## B4DJ38 (cDNA FLJ56092, highly similar to Pentatricopeptide repeat protein 1) in Homo sapiens

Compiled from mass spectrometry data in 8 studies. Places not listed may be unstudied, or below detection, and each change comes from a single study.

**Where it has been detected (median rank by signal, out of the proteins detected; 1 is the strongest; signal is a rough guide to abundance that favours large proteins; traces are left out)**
* craniopharyngioma: no. 1100 of 5300 (1 study)
* hTERT-BJ-5ta fibroblasts: no. 840 of 2300 (1 study)
* gingival fibroblasts (Homo sapiens with Human alphaherpesvirus 1): no. 1500 of 5200 (1 study)
* coronary artery smooth muscle cells: no. 1600 of 3600 (2 studies, 1500 to 1800)
* neutrophils: no. 1600 of 2500 (1 study)

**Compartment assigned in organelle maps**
* mitochondrial matrix: HEK293 cells

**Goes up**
* HSV-1 infection 72 h vs 0 h [human gingival fibroblasts cultured in vitro]: 1.6× (n=3)
* day 12 of HC3X differentiation vs day 0 undifferentiated [human induced pluripotent stem cells undergoing hepatogenic differentiation]: 2.5× (n=4)
* day 20 of HC3X differentiation vs day 0 undifferentiated [human induced pluripotent stem cells undergoing hepatogenic differentiation]: 3.6× (n=4)